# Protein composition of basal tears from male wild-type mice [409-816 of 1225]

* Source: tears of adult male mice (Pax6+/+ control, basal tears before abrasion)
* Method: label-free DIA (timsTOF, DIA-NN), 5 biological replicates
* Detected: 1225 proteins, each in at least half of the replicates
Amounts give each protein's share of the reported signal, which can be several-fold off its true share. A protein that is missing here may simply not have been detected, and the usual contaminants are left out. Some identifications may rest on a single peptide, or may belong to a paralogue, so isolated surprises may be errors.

| gene | description | amount (ppm) | found in |
| --- | --- | --- | --- |
| Nherf1 | Na(+)/H(+) exchange regulatory cofactor NHE-RF1 | 73 | 5/5 |
| Arhgdib | Rho GDP-dissociation inhibitor 2 | 73 | 5/5 |
| Igkv12-41 | Immunoglobulin kappa chain variable 12-41 | 73 | 5/5 |
| Fgfbp1 | Fibroblast growth factor-binding protein 1 | 73 | 5/5 |
| Plekhs1 | Pleckstrin homology domain-containing family S member 1 | 73 | 4/5 |
| Tnfsf13 | Tumor necrosis factor ligand superfamily member 13 | 73 | 5/5 |
| Copb2 | Coatomer subunit beta' | 73 | 4/5 |
| Alad | Delta-aminolevulinic acid dehydratase | 73 | 5/5 |
| Efhd2 | EF-hand domain-containing protein D2 | 73 | 5/5 |
| Rnaset2a/Rnaset2b | Ribonuclease T2-A | 73 | 5/5 |
| Pdlim5 | PDZ and LIM domain protein 5 | 72 | 5/5 |
| Rplp2 | Large ribosomal subunit protein P2 | 72 | 5/5 |
| Rps25 | Small ribosomal subunit protein eS25 | 72 | 5/5 |
| Fkbp2 | Peptidyl-prolyl cis-trans isomerase FKBP2 | 72 | 5/5 |
| Cbr1 | Carbonyl reductase [NADPH] 1 | 72 | 5/5 |
| Sdf4 | 45 kDa calcium-binding protein | 72 | 5/5 |
| Capn2 | Calpain-2 catalytic subunit | 72 | 5/5 |
| Psma6 | Proteasome subunit alpha type-6 | 72 | 5/5 |
| Furin | Furin | 71 | 5/5 |
| Sptan1 | Spectrin alpha chain, non-erythrocytic 1 | 71 | 5/5 |
| Tars1 | Threonine--tRNA ligase 1, cytoplasmic | 71 | 4/5 |
| Rab25 | Ras-related protein Rab-25 | 71 | 5/5 |
| Lbp | Lipopolysaccharide-binding protein | 71 | 5/5 |
| Blmh | Bleomycin hydrolase | 71 | 5/5 |
| Gfpt1 | Glutamine--fructose-6-phosphate aminotransferase [isomerizing] 1 | 70 | 5/5 |
| Ace | Angiotensin-converting enzyme | 70 | 5/5 |
| Kif21b | Kinesin-like protein KIF21B | 70 | 4/5 |
| Gsn | Gelsolin | 70 | 5/5 |
| Hyal1 | Hyaluronidase-1 | 70 | 5/5 |
| Ly6g6c | Lymphocyte antigen 6 complex locus protein G6c | 69 | 5/5 |
| Psmb2 | Proteasome subunit beta type-2 | 69 | 5/5 |
| Ctsh | Pro-cathepsin H | 69 | 5/5 |
| Pafah1b2 | Platelet-activating factor acetylhydrolase IB subunit alpha2 | 69 | 5/5 |
| Galns | N-acetylgalactosamine-6-sulfatase | 69 | 5/5 |
| Psma1 | Proteasome subunit alpha type-1 | 69 | 5/5 |
| Fdps | Farnesyl pyrophosphate synthase | 69 | 5/5 |
| Erp44 | Endoplasmic reticulum resident protein 44 | 69 | 5/5 |
| Gltp | Glycolipid transfer protein | 69 | 5/5 |
| Rpl7 | Large ribosomal subunit protein uL30 | 69 | 5/5 |
| Hnrnpa3 | Heterogeneous nuclear ribonucleoprotein A3 | 68 | 5/5 |
| Cdcp3 | Putative DMBT1-like protein | 68 | 5/5 |
| Coro1c | Coronin-1C | 68 | 5/5 |
| Serpinc1 | Antithrombin-III | 68 | 3/5 |
| Rab14 | Ras-related protein Rab-14 | 68 | 5/5 |
| Acp1 | Low molecular weight phosphotyrosine protein phosphatase | 68 | 5/5 |
| Eef1b | Elongation factor 1-beta | 68 | 5/5 |
| Plod1 | Procollagen-lysine,2-oxoglutarate 5-dioxygenase 1 | 68 | 5/5 |
| Copa | Coatomer subunit alpha | 67 | 5/5 |
| Rpl4 | Large ribosomal subunit protein uL4 | 67 | 5/5 |
| Cs | Citrate synthase, mitochondrial | 67 | 5/5 |
| Rpl6 | Large ribosomal subunit protein eL6 | 67 | 5/5 |
| Rpsa | Small ribosomal subunit protein uS2 | 67 | 5/5 |
| Galnt3 | Polypeptide N-acetylgalactosaminyltransferase 3 | 66 | 5/5 |
| Minpp1 | Multiple inositol polyphosphate phosphatase 1 | 66 | 5/5 |
| Rpl13 | Large ribosomal subunit protein eL13 | 66 | 5/5 |
| Naprt | Nicotinate phosphoribosyltransferase | 66 | 5/5 |
| P18527 | Ig heavy chain V region 914 | 66 | 4/5 |
| Ppp1cb | Serine/threonine-protein phosphatase PP1-beta catalytic subunit | 66 | 5/5 |
| Hnrnpa2b1 | Heterogeneous nuclear ribonucleoproteins A2/B1 | 66 | 5/5 |
| Akr1a1 | Aldo-keto reductase family 1 member A1 | 66 | 5/5 |
| Blvrb | Flavin reductase (NADPH) | 66 | 5/5 |
| Rpl10a | Large ribosomal subunit protein uL1 | 66 | 5/5 |
| Dbnl | Drebrin-like protein | 66 | 5/5 |
| P01630 | Ig kappa chain V-II region 7S34.1 | 65 | 4/5 |
| Fuca1 | Tissue alpha-L-fucosidase | 64 | 5/5 |
| Rps10 | Small ribosomal subunit protein eS10 | 64 | 5/5 |
| Rps13 | Small ribosomal subunit protein uS15 | 64 | 5/5 |
| Serpinb6 | Serpin B6 | 64 | 5/5 |
| Nme1 | Nucleoside diphosphate kinase A | 64 | 5/5 |
| Plcd1 | 1-phosphatidylinositol 4,5-bisphosphate phosphodiesterase delta-1 | 63 | 5/5 |
| Mup17 | Major urinary protein 17 | 63 | 4/5 |
| Arpc1a | Actin-related protein 2/3 complex subunit 1A | 63 | 5/5 |
| Asah1 | Acid ceramidase | 63 | 5/5 |
| Rpl17 | Large ribosomal subunit protein uL22 | 63 | 4/5 |
| Tor4a | Torsin-4A | 63 | 5/5 |
| Rpl27a | Large ribosomal subunit protein uL15 | 62 | 5/5 |
| Vcl | Vinculin | 62 | 5/5 |
| Rps6 | Small ribosomal subunit protein eS6 | 62 | 4/5 |
| Cct6a | T-complex protein 1 subunit zeta | 62 | 5/5 |
| Hsd17b12 | Very-long-chain 3-oxoacyl-CoA reductase | 62 | 4/5 |
| Nans | N-acetylneuraminate-9-phosphate synthase | 62 | 5/5 |
| Rpl18 | Large ribosomal subunit protein eL18 | 62 | 5/5 |
| Tor1a | Torsin-1A | 62 | 5/5 |
| Hdgf | Hepatoma-derived growth factor | 62 | 4/5 |
| Cryab | Alpha-crystallin B chain | 61 | 5/5 |
| Rps15a | Small ribosomal subunit protein uS8 | 61 | 5/5 |
| Eif6 | Eukaryotic translation initiation factor 6 | 61 | 5/5 |
| Cct2 | T-complex protein 1 subunit beta | 61 | 5/5 |
| Rpl31 | Large ribosomal subunit protein eL31 | 61 | 5/5 |
| A2ml1 | Alpha-2-macroglobulin-like protein 1 | 61 | 5/5 |
| Vps35 | Vacuolar protein sorting-associated protein 35 | 61 | 5/5 |
| P01660 | Ig kappa chain V-III region PC 3741/TEPC 111 | 61 | 5/5 |
| Ppp2ca | Serine/threonine-protein phosphatase 2A catalytic subunit alpha isoform | 60 | 5/5 |
| Cfl1 | Cofilin-1 | 60 | 5/5 |
| Ehd1 | EH domain-containing protein 1 | 60 | 5/5 |
| Obp2a | Odorant-binding protein 2a | 60 | 5/5 |
| Eno3 | Beta-enolase | 60 | 4/5 |
| Qars1 | Glutamine--tRNA ligase | 60 | 5/5 |
| Ighg2b | Immunoglobulin heavy constant gamma 2B | 59 | 4/5 |
| Pafah1b3 | Platelet-activating factor acetylhydrolase IB subunit alpha1 | 59 | 5/5 |
| Naga | Alpha-N-acetylgalactosaminidase | 59 | 5/5 |
| Rplp0 | Large ribosomal subunit protein uL10 | 59 | 5/5 |
| Myo5a | Unconventional myosin-Va | 59 | 4/5 |
| Lta4h | Leukotriene A-4 hydrolase | 59 | 5/5 |
| Arpc1b | Actin-related protein 2/3 complex subunit 1B | 59 | 5/5 |
| Acot3 | Acyl-coenzyme A thioesterase 3 | 59 | 4/5 |
| P04940 | Ig kappa chain V-VI region NQ2-17.4.1 | 58 | 3/5 |
| Pdia4 | Protein disulfide-isomerase A4 | 58 | 5/5 |
| Atox1 | Copper transport protein ATOX1 | 58 | 5/5 |
| Atp2a2 | Sarcoplasmic/endoplasmic reticulum calcium ATPase 2 | 58 | 5/5 |
| Rpl7a | Large ribosomal subunit protein eL8 | 58 | 5/5 |
| Gnai2 | Guanine nucleotide-binding protein G(i) subunit alpha-2 | 58 | 4/5 |
| Rpl14 | Large ribosomal subunit protein eL14 | 58 | 5/5 |
| Rack1 | Small ribosomal subunit protein RACK1 | 58 | 5/5 |
| Txndc5 | Thioredoxin domain-containing protein 5 | 57 | 5/5 |
| Cct5 | T-complex protein 1 subunit epsilon | 57 | 5/5 |
| Dpp3 | Dipeptidyl peptidase 3 | 57 | 5/5 |
| Myo6 | Unconventional myosin-VI | 57 | 5/5 |
| Atp6v1b2 | V-type proton ATPase subunit B, brain isoform | 57 | 5/5 |
| Psmc5 | 26S proteasome regulatory subunit 8 | 57 | 5/5 |
| Rps12 | Small ribosomal subunit protein eS12 | 57 | 4/5 |
| Rps4x | Small ribosomal subunit protein eS4 | 57 | 4/5 |
| Ppp2r1a | Serine/threonine-protein phosphatase 2A 65 kDa regulatory subunit A alpha isoform | 57 | 5/5 |
| Cndp2 | Cytosolic non-specific dipeptidase | 57 | 5/5 |
| Actr1a | Alpha-centractin | 57 | 5/5 |
| Ide | Insulin-degrading enzyme | 57 | 5/5 |
| Grhpr | Glyoxylate reductase/hydroxypyruvate reductase | 57 | 4/5 |
| Serpina3m | Serine protease inhibitor A3M | 57 | 3/5 |
| Exoc2 | Exocyst complex component 2 | 57 | 4/5 |
| Rpl8 | Large ribosomal subunit protein uL2 | 57 | 4/5 |
| Cab39 | Calcium-binding protein 39 | 57 | 5/5 |
| Dsc2 | Desmocollin-2 | 56 | 5/5 |
| Smpd1 | Sphingomyelin phosphodiesterase | 56 | 5/5 |
| F5 | Coagulation factor V | 56 | 5/5 |
| Atp6v1a | V-type proton ATPase catalytic subunit A | 56 | 5/5 |
| Lman1 | Protein ERGIC-53 | 56 | 5/5 |
| St13 | Hsc70-interacting protein | 56 | 5/5 |
| Ass1 | Argininosuccinate synthase | 56 | 4/5 |
| Glg1 | Golgi apparatus protein 1 | 56 | 5/5 |
| Serpina1c | Alpha-1-antitrypsin 1-3 | 56 | 5/5 |
| Rpl15 | Large ribosomal subunit protein eL15 | 56 | 5/5 |
| Klhl21 | Kelch-like protein 21 | 55 | 3/5 |
| Scel | Sciellin | 54 | 5/5 |
| Sftpd | Pulmonary surfactant-associated protein D | 54 | 5/5 |
| Rps28 | Small ribosomal subunit protein eS28 | 54 | 5/5 |
| P18525 | Ig heavy chain V region 5-84 | 54 | 4/5 |
| Tf | Serotransferrin | 54 | 5/5 |
| Rpl22 | Large ribosomal subunit protein eL22 | 54 | 5/5 |
| Rps19 | Small ribosomal subunit protein eS19 | 54 | 4/5 |
| Vdac2 | Non-selective voltage-gated ion channel VDAC2 | 54 | 5/5 |
| Cct7 | T-complex protein 1 subunit eta | 54 | 5/5 |
| Dnpep | Aspartyl aminopeptidase | 53 | 5/5 |
| Npc2 | NPC intracellular cholesterol transporter 2 | 53 | 4/5 |
| Lifr | Leukemia inhibitory factor receptor | 53 | 5/5 |
| Cyp4a12b | Cytochrome P450 4A12B | 53 | 5/5 |
| Rab10 | Ras-related protein Rab-10 | 53 | 5/5 |
| Rpl12 | Large ribosomal subunit protein uL11 | 53 | 5/5 |
| Rps14 | Small ribosomal subunit protein uS11 | 53 | 5/5 |
| Epb41l1 | Band 4.1-like protein 1 | 53 | 5/5 |
| Lypla1 | Acyl-protein thioesterase 1 | 53 | 5/5 |
| Lgals3bp | Galectin-3-binding protein | 53 | 4/5 |
| Glo1 | Lactoylglutathione lyase | 53 | 5/5 |
| Gdi1 | Rab GDP dissociation inhibitor alpha | 52 | 5/5 |
| Psmd4 | 26S proteasome non-ATPase regulatory subunit 4 | 52 | 4/5 |
| Psmb4 | Proteasome subunit beta type-4 | 52 | 5/5 |
| Lmna | Prelamin-A/C | 52 | 5/5 |
| Cast | Calpastatin | 52 | 5/5 |
| Uggt1 | UDP-glucose:glycoprotein glucosyltransferase 1 | 52 | 5/5 |
| Znf185 | Zinc finger protein 185 | 52 | 5/5 |
| Serpind1 | Heparin cofactor 2 | 52 | 3/5 |
| Rpl13a | Large ribosomal subunit protein uL13 | 52 | 5/5 |
| Itm2b | Integral membrane protein 2B | 52 | 4/5 |
| P01819 | Ig heavy chain V region MOPC 141 | 52 | 5/5 |
| Psmd7 | 26S proteasome non-ATPase regulatory subunit 7 | 52 | 5/5 |
| Kctd12 | BTB/POZ domain-containing protein KCTD12 | 52 | 5/5 |
| Psma5 | Proteasome subunit alpha type-5 | 52 | 5/5 |
| Oxr1 | Oxidation resistance protein 1 | 51 | 5/5 |
| Arhgap1 | Rho GTPase-activating protein 1 | 51 | 5/5 |
| Psmb8 | Proteasome subunit beta type-8 | 51 | 4/5 |
| Psmc1 | 26S proteasome regulatory subunit 4 | 51 | 5/5 |
| Tmod3 | Tropomodulin-3 | 51 | 5/5 |
| Ptges3 | Prostaglandin E synthase 3 | 51 | 3/5 |
| Flnb | Filamin-B | 51 | 5/5 |
| Igkv9-120 | Immunoglobulin kappa chain variable 9-120 | 51 | 5/5 |
| Tubgcp5 | Gamma-tubulin complex component 5 | 51 | 3/5 |
| Cox5b | Cytochrome c oxidase subunit 5B, mitochondrial | 51 | 5/5 |
| Slc27a2 | Long-chain fatty acid transport protein 2 | 51 | 5/5 |
| Rps6ka3 | Ribosomal protein S6 kinase alpha-3 | 51 | 5/5 |
| Mapk3 | Mitogen-activated protein kinase 3 | 50 | 5/5 |
| Rps2 | Small ribosomal subunit protein uS5 | 50 | 5/5 |
| Pkp3 | Plakophilin-3 | 50 | 5/5 |
| Dync1h1 | Cytoplasmic dynein 1 heavy chain 1 | 50 | 5/5 |
| P01638 | Ig kappa chain V-V region L6 | 50 | 3/5 |
| Cyb5a | Cytochrome b5 | 50 | 4/5 |
| Mia3 | Transport and Golgi organization protein 1 homolog | 50 | 5/5 |
| Stip1 | Stress-induced-phosphoprotein 1 | 50 | 5/5 |
| Glrx3 | Glutaredoxin-3 | 50 | 5/5 |
| Pof1b | Protein POF1B | 49 | 5/5 |
| Atp1a1 | Sodium/potassium-transporting ATPase subunit alpha-1 | 49 | 5/5 |
| Cpq | Carboxypeptidase Q | 49 | 5/5 |
| Pon3 | Serum paraoxonase/lactonase 3 | 49 | 5/5 |
| Psmd3 | 26S proteasome non-ATPase regulatory subunit 3 | 49 | 5/5 |
| Nars1 | Asparagine--tRNA ligase, cytoplasmic | 49 | 4/5 |
| Atp2b1 | Plasma membrane calcium-transporting ATPase 1 | 49 | 4/5 |
| Rpl21 | Large ribosomal subunit protein eL21 | 49 | 4/5 |
| Dcxr | L-xylulose reductase | 49 | 5/5 |
| Sub1 | Activated RNA polymerase II transcriptional coactivator p15 | 48 | 4/5 |
| Adh5 | Alcohol dehydrogenase class-3 | 48 | 4/5 |
| Myh4 | Myosin-4 | 48 | 4/5 |
| Lgals7 | Galectin-7 | 48 | 3/5 |
| Slc25a3 | Solute carrier family 25 member 3 | 48 | 5/5 |
| Calm4 | Calmodulin-4 | 48 | 4/5 |
| Pmm2 | Phosphomannomutase 2 | 48 | 5/5 |
| Adam10 | Disintegrin and metalloproteinase domain-containing protein 10 | 48 | 5/5 |
| Proc | Vitamin K-dependent protein C | 48 | 4/5 |
| Cpd | Carboxypeptidase D | 48 | 5/5 |
| Dynll1 | Dynein light chain 1, cytoplasmic | 48 | 4/5 |
| Acaa2 | 3-ketoacyl-CoA thiolase, mitochondrial | 48 | 5/5 |
| Psmb5 | Proteasome subunit beta type-5 | 48 | 5/5 |
| Psmc3 | 26S proteasome regulatory subunit 6A | 48 | 5/5 |
| Mdh2 | Malate dehydrogenase, mitochondrial | 48 | 5/5 |
| Gipc1 | PDZ domain-containing protein GIPC1 | 47 | 5/5 |
| Pafah1b1 | Platelet-activating factor acetylhydrolase IB subunit beta | 47 | 5/5 |
| Copb1 | Coatomer subunit beta | 47 | 5/5 |
| Psmd13 | 26S proteasome non-ATPase regulatory subunit 13 | 47 | 4/5 |
| Psma2 | Proteasome subunit alpha type-2 | 47 | 5/5 |
| Hebp2 | Heme-binding protein 2 | 47 | 5/5 |
| Aacs | Acetoacetyl-CoA synthetase | 47 | 5/5 |
| Serpinb8 | Serpin B8 | 47 | 5/5 |
| Hspa4 | Heat shock 70 kDa protein 4 | 46 | 5/5 |
| Cln5 | Bis(monoacylglycero)phosphate synthase CLN5 | 46 | 5/5 |
| Nbeal2 | Neurobeachin-like protein 2 | 46 | 5/5 |
| Rps3a | Small ribosomal subunit protein eS1 | 46 | 4/5 |
| Kif5b | Kinesin-1 heavy chain | 46 | 5/5 |
| Rps7 | Small ribosomal subunit protein eS7 | 46 | 5/5 |
| Rhpn2 | Rhophilin-2 | 46 | 5/5 |
| Nagk | N-acetyl-D-glucosamine kinase | 46 | 5/5 |
| Hnrnpk | Heterogeneous nuclear ribonucleoprotein K | 46 | 5/5 |
| Slc38a10 | Solute carrier family 38 member 10 | 46 | 5/5 |
| Cct3 | T-complex protein 1 subunit gamma | 46 | 5/5 |
| Ddt | D-dopachrome decarboxylase | 45 | 5/5 |
| Impa1 | Inositol monophosphatase 1 | 45 | 4/5 |
| Rplp1 | Large ribosomal subunit protein P1 | 45 | 5/5 |
| Manba | Beta-mannosidase | 45 | 4/5 |
| Psma3 | Proteasome subunit alpha type-3 | 45 | 5/5 |
| Psmc2 | 26S proteasome regulatory subunit 7 | 45 | 5/5 |
| Pdxdc1 | Pyridoxal-dependent decarboxylase domain-containing protein 1 | 45 | 5/5 |
| Erich5 | Glutamate-rich protein 5 | 45 | 5/5 |
| Echdc1 | Ethylmalonyl-CoA decarboxylase | 45 | 5/5 |
| Gpld1 | Phosphatidylinositol-glycan-specific phospholipase D | 45 | 5/5 |
| Samhd1 | Deoxynucleoside triphosphate triphosphohydrolase SAMHD1 | 45 | 5/5 |
| Oxct1 | Succinyl-CoA:3-ketoacid coenzyme A transferase 1, mitochondrial | 45 | 5/5 |
| Amy1 | Alpha-amylase 1 | 45 | 5/5 |
| Rpl26 | Large ribosomal subunit protein uL24 | 45 | 5/5 |
| Rpl30 | Large ribosomal subunit protein eL30 | 45 | 4/5 |
| Pard3b | Partitioning defective 3 homolog B | 45 | 3/5 |
| Q91Z58 | Uncharacterized protein C6orf132 homolog | 44 | 5/5 |
| Xpo1 | Exportin-1 | 44 | 4/5 |
| Ehd4 | EH domain-containing protein 4 | 44 | 4/5 |
| Tjp2 | Tight junction protein 2 | 44 | 5/5 |
| Pcyt1a | Choline-phosphate cytidylyltransferase A | 44 | 5/5 |
| Tpt1 | Translationally-controlled tumor protein | 44 | 5/5 |
| Tpp2 | Tripeptidyl-peptidase 2 | 44 | 5/5 |
| Gp2 | Pancreatic secretory granule membrane major glycoprotein GP2 | 44 | 4/5 |
| Phgdh | D-3-phosphoglycerate dehydrogenase | 44 | 5/5 |
| Slk | STE20-like serine/threonine-protein kinase | 44 | 5/5 |
| Ppm1a | Protein phosphatase 1A | 43 | 5/5 |
| B4galnt3 | Beta-1,4-N-acetylgalactosaminyltransferase 3 | 43 | 5/5 |
| Pitpna | Phosphatidylinositol transfer protein alpha isoform | 43 | 4/5 |
| Egfbp2 | Epidermal growth factor-binding protein type B | 43 | 4/5 |
| Cuta | Protein CutA | 43 | 5/5 |
| S100a14 | Protein S100-A14 | 43 | 5/5 |
| Pygb | Glycogen phosphorylase, brain form | 43 | 5/5 |
| Atp5f1c | ATP synthase F(1) complex subunit gamma, mitochondrial | 43 | 4/5 |
| Atic | Bifunctional purine biosynthesis protein ATIC | 43 | 5/5 |
| Psmc4 | 26S proteasome regulatory subunit 6B | 43 | 5/5 |
| Sars1 | Serine--tRNA ligase, cytoplasmic | 43 | 4/5 |
| Rpl35 | Large ribosomal subunit protein uL29 | 43 | 5/5 |
| P3h4 | Endoplasmic reticulum protein SC65 | 43 | 5/5 |
| Aif1l | Allograft inflammatory factor 1-like | 43 | 5/5 |
| Rab37 | Ras-related protein Rab-37 | 43 | 3/5 |
| Esd | S-formylglutathione hydrolase | 43 | 5/5 |
| Abi1 | Abl interactor 1 | 42 | 5/5 |
| Ero1b | ERO1-like protein beta | 42 | 5/5 |
| Anxa6 | Annexin A6 | 42 | 5/5 |
| Anxa9 | Annexin A9 | 42 | 5/5 |
| Selenbp1 | Methanethiol oxidase | 42 | 5/5 |
| Etf1 | Eukaryotic peptide chain release factor subunit 1 | 42 | 5/5 |
| Rad23b | UV excision repair protein RAD23 homolog B | 42 | 5/5 |
| Itpa | Inosine triphosphate pyrophosphatase | 42 | 3/5 |
| Gpi | Glucose-6-phosphate isomerase | 42 | 5/5 |
| Fam3a | Protein FAM3A | 42 | 5/5 |
| Fbln5 | Fibulin-5 | 42 | 4/5 |
| Gpcpd1 | Glycerophosphocholine phosphodiesterase GPCPD1 | 42 | 5/5 |
| Ifi30 | Gamma-interferon-inducible lysosomal thiol reductase | 42 | 5/5 |
| Gba1 | Lysosomal acid glucosylceramidase | 42 | 5/5 |
| Tax1bp3 | Tax1-binding protein 3 | 42 | 5/5 |
| Lipg | Endothelial lipase | 41 | 4/5 |
| Adam15 | Disintegrin and metalloproteinase domain-containing protein 15 | 41 | 4/5 |
| Aldh1a3 | Retinaldehyde dehydrogenase 3 | 41 | 5/5 |
| Celsr3 | Cadherin EGF LAG seven-pass G-type receptor 3 | 41 | 5/5 |
| Pir | Pirin | 41 | 5/5 |
| Galnt4 | Polypeptide N-acetylgalactosaminyltransferase 4 | 41 | 4/5 |
| Cog1 | Conserved oligomeric Golgi complex subunit 1 | 41 | 5/5 |
| Dctn2 | Dynactin subunit 2 | 41 | 5/5 |
| Galc | Galactocerebrosidase | 41 | 4/5 |
| Pa2g4 | Proliferation-associated protein 2G4 | 40 | 4/5 |
| Kpnb1 | Importin subunit beta-1 | 40 | 5/5 |
| Hnrnpd | Heterogeneous nuclear ribonucleoprotein D0 | 40 | 5/5 |
| Gne | Bifunctional UDP-N-acetylglucosamine 2-epimerase/N-acetylmannosamine kinase | 40 | 4/5 |
| Ptma | Prothymosin alpha | 40 | 4/5 |
| Arcn1 | Coatomer subunit delta | 40 | 5/5 |
| Eml2 | Echinoderm microtubule-associated protein-like 2 | 40 | 5/5 |
| Pdia6 | Protein disulfide-isomerase A6 | 40 | 5/5 |
| Ube2l3 | Ubiquitin-conjugating enzyme E2 L3 | 40 | 4/5 |
| Psmd14 | 26S proteasome non-ATPase regulatory subunit 14 | 40 | 5/5 |
| Man2b1 | Lysosomal alpha-mannosidase | 40 | 5/5 |
| P01636 | Ig kappa chain V-V region MOPC 149 | 40 | 4/5 |
| Ctnnd1 | Catenin delta-1 | 40 | 5/5 |
| Gss | Glutathione synthetase | 40 | 5/5 |
| Cox4i1 | Cytochrome c oxidase subunit 4 isoform 1, mitochondrial | 40 | 3/5 |
| Alox12e | Polyunsaturated fatty acid (12S)/(13S)-lipoxygenase, epidermal-type | 40 | 5/5 |
| Arpc5l | Actin-related protein 2/3 complex subunit 5-like protein | 40 | 4/5 |
| Cand1 | Cullin-associated NEDD8-dissociated protein 1 | 40 | 5/5 |
| Aco2 | Aconitate hydratase, mitochondrial | 40 | 4/5 |
| Copg2 | Coatomer subunit gamma-2 | 40 | 5/5 |
| Acat2 | Acetyl-CoA acetyltransferase, cytosolic | 39 | 4/5 |
| Lmnb1 | Lamin-B1 | 39 | 5/5 |
| Erlin2 | Erlin-2 | 39 | 5/5 |
| Rpl24 | Large ribosomal subunit protein eL24 | 39 | 5/5 |
| Mtco2 | Cytochrome c oxidase subunit 2 | 39 | 5/5 |
| Usp5 | Ubiquitin carboxyl-terminal hydrolase 5 | 39 | 5/5 |
| Nt5c2 | Cytosolic purine 5'-nucleotidase | 39 | 5/5 |
| Stom | Stomatin | 39 | 5/5 |
| Tjp1 | Tight junction protein 1 | 39 | 5/5 |
| Arpc3 | Actin-related protein 2/3 complex subunit 3 | 39 | 5/5 |
| Psmd11 | 26S proteasome non-ATPase regulatory subunit 11 | 38 | 5/5 |
| Upp1 | Uridine phosphorylase 1 | 38 | 5/5 |
| Hopx | Homeodomain-only protein | 38 | 4/5 |
| Atp5po | ATP synthase peripheral stalk subunit OSCP, mitochondrial | 38 | 5/5 |
| Rpl18a | Large ribosomal subunit protein eL20 | 38 | 5/5 |
| Ptpa | Serine/threonine-protein phosphatase 2A activator | 38 | 5/5 |
| Gmfb | Glia maturation factor beta | 38 | 4/5 |
| Ifitm1 | Interferon-induced transmembrane protein 1 | 38 | 5/5 |
| Eif2s3x | Eukaryotic translation initiation factor 2 subunit 3, X-linked | 38 | 3/5 |
| S100a16 | Protein S100-A16 | 38 | 5/5 |
| Uso1 | General vesicular transport factor p115 | 38 | 5/5 |
| Acsl1 | Long-chain-fatty-acid--CoA ligase 1 | 38 | 5/5 |
| Hipk4 | Homeodomain-interacting protein kinase 4 | 38 | 5/5 |
| Got2 | Aspartate aminotransferase, mitochondrial | 38 | 5/5 |
| Cda | Cytidine deaminase | 37 | 5/5 |
| Ywhah | 14-3-3 protein eta | 37 | 4/5 |
| Crot | Peroxisomal carnitine O-octanoyltransferase | 37 | 5/5 |
| Phyhip | Phytanoyl-CoA hydroxylase-interacting protein | 37 | 5/5 |
| Capn5 | Calpain-5 | 37 | 5/5 |
| Hmgb1 | High mobility group protein B1 | 37 | 4/5 |
| Fut8 | Alpha-(1,6)-fucosyltransferase | 37 | 5/5 |
| Hnrnpf | Heterogeneous nuclear ribonucleoprotein F | 37 | 5/5 |
| Kdr | Vascular endothelial growth factor receptor 2 | 37 | 3/5 |
| Pdcd10 | Programmed cell death protein 10 | 37 | 5/5 |
| Gstt3 | Glutathione S-transferase theta-3 | 37 | 5/5 |
| Itih5 | Inter-alpha-trypsin inhibitor heavy chain H5 | 37 | 4/5 |
| Cmas | N-acylneuraminate cytidylyltransferase | 37 | 5/5 |
| Pdlim2 | PDZ and LIM domain protein 2 | 37 | 3/5 |
| Cbr3 | Carbonyl reductase [NADPH] 3 | 37 | 5/5 |
| Shmt1 | Serine hydroxymethyltransferase, cytosolic | 37 | 3/5 |
| Fuca2 | Plasma alpha-L-fucosidase | 36 | 5/5 |
| Pak2 | Serine/threonine-protein kinase PAK 2 | 36 | 4/5 |
| Sumo2 | Small ubiquitin-related modifier 2 | 36 | 5/5 |
| Gm2a | Ganglioside GM2 activator | 36 | 4/5 |
| Psmb3 | Proteasome subunit beta type-3 | 36 | 5/5 |
| Stau1 | Double-stranded RNA-binding protein Staufen homolog 1 | 36 | 5/5 |
| Ap1m2 | AP-1 complex subunit mu-2 | 36 | 5/5 |
| Sar1b | Small COPII coat GTPase SAR1B | 36 | 5/5 |
| Myo1d | Unconventional myosin-Id | 36 | 5/5 |
| Lxn | Latexin | 36 | 5/5 |
| Dctn1 | Dynactin subunit 1 | 36 | 5/5 |
| Lamp2 | Lysosome-associated membrane glycoprotein 2 | 36 | 5/5 |
| Apof | Apolipoprotein F | 36 | 4/5 |
| Elob | Elongin-B | 35 | 4/5 |
| Pzp | Pregnancy zone protein | 35 | 3/5 |
| Atp6v1g1 | V-type proton ATPase subunit G 1 | 35 | 4/5 |
| Vamp8 | Vesicle-associated membrane protein 8 | 35 | 4/5 |
| Rpl9 | Large ribosomal subunit protein uL6 | 35 | 5/5 |
| Slc25a12 | Electrogenic aspartate/glutamate antiporter SLC25A12, mitochondrial | 35 | 4/5 |
| Akr1e2 | 1,5-anhydro-D-fructose reductase | 35 | 4/5 |
| Prep | Prolyl endopeptidase | 35 | 5/5 |
| Ddx3x | ATP-dependent RNA helicase DDX3X | 35 | 5/5 |
| Rala | Ras-related protein Ral-A | 35 | 4/5 |
| Arf4 | ADP-ribosylation factor 4 | 35 | 4/5 |
| Naxe | NAD(P)H-hydrate epimerase | 35 | 5/5 |
| Hpcal1 | Hippocalcin-like protein 1 | 35 | 4/5 |
| Gale | UDP-glucose 4-epimerase | 35 | 4/5 |
| Tpm1 | Tropomyosin alpha-1 chain | 35 | 3/5 |
| Dnm2 | Dynamin-2 | 34 | 4/5 |
| Ap1b1 | AP-1 complex subunit beta-1 | 34 | 5/5 |
| Efcc1 | EF-hand and coiled-coil domain-containing protein 1 | 34 | 3/5 |
| Ufm1 | Ubiquitin-fold modifier 1 | 34 | 5/5 |
| Hnrnpu | Heterogeneous nuclear ribonucleoprotein U | 34 | 5/5 |
| Vps29 | Vacuolar protein sorting-associated protein 29 | 34 | 4/5 |
| Rpl19 | Large ribosomal subunit protein eL19 | 34 | 5/5 |
| Macroh2a1 | Core histone macro-H2A.1 | 34 | 4/5 |
| Nae1 | NEDD8-activating enzyme E1 regulatory subunit | 34 | 3/5 |
| Psmd12 | 26S proteasome non-ATPase regulatory subunit 12 | 34 | 4/5 |
| Plbd1 | Phospholipase B-like 1 | 34 | 5/5 |
| Ppp1ca | Serine/threonine-protein phosphatase PP1-alpha catalytic subunit | 34 | 5/5 |
| Suox | Sulfite oxidase, mitochondrial | 33 | 4/5 |
| Aldoc | Fructose-bisphosphate aldolase C | 33 | 3/5 |